ZBTB47, Zinc finger and BTB domain-containing protein 47 in Homo sapiens

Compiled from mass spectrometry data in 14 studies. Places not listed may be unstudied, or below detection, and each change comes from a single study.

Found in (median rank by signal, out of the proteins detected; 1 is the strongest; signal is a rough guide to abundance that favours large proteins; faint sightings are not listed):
* KCNR cells | no. 5400 of 8700 (1 study)
* SEM cells | no. 5300 of 8100 (1 study)
* MAST109 cells | no. 5800 of 8700 (1 study)
* ARPE-19 cells | no. 5700 of 8300 (1 study)
* kidney tubular epithelial cells | no. 6000 of 9200 (1 study)
* iPSC-derived cardiomyocytes | no. 7700 of 11000 (1 study)

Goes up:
* human ASC/TERT1 adipose-derived mesenchymal stem cells carrying an empty vector | osteogenic induction for 14 days vs growth medium (day 0), mock control cells | quantified only in mock day 14 (n=3)

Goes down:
* human induced pluripotent stem cells 201B7 vs human dermal fibroblasts HDF1388 in culture | iPSC 201B7 vs parental dermal fibroblasts | quantified only in Fibroblasts (n=3)
* human induced pluripotent stem cell-derived retinal pigment epithelium monolayers | 48 h after enzymatic dissociation vs undissociated monolayer | 1.6x (n=3)
* in vitro differentiated human SGBS adipocytes | rosiglitazone vs DMSO (4 days) | 2.8x (n=4)
* in vitro differentiated human SGBS adipocytes | rosiglitazone vs DMSO (8 days) | 2.4x (n=3)
* in vitro differentiated human SGBS adipocytes | 10 µM TBBPS vs DMSO (8 days) | 1.9x (n=4)

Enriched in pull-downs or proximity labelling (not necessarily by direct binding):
* RNA pull-downs from nuclear extract of human cultured cells | AMANZI G RNA pull-down vs sense control RNA pull-down | 2.2x (n=3)
* biotinylated DNA pull-downs from nuclear extracts of human glioblastoma stem cells | IQGAP3 promoter region 2 DNA pull-down vs control pull-down | 15x (n=2)

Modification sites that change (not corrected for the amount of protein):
* T390 phosphorylation (Q9UFB7): human NCI-H358 lung cancer cells | MRTX1257 (24 h) vs DMSO | 1.4x higher (n=4)
* T390 phosphorylation (Q9UFB7): human RPE-1 retinal pigment epithelial cells | DYRK1A(WT)-SFB overexpression vs parental | 1.8x higher (n=4)
* T390 phosphorylation (Q9UFB7): human RPE-1 retinal pigment epithelial cells | kinase-dead DYRK1A(K188R)-SFB vs wild-type DYRK1A-SFB overexpression | 1.9x lower (n=4)
* T390 phosphorylation (Q9UFB7): differentiated human SGBS adipocytes at day 12 | 2 µM rosiglitazone vs solvent control | 2.8x lower (n=4)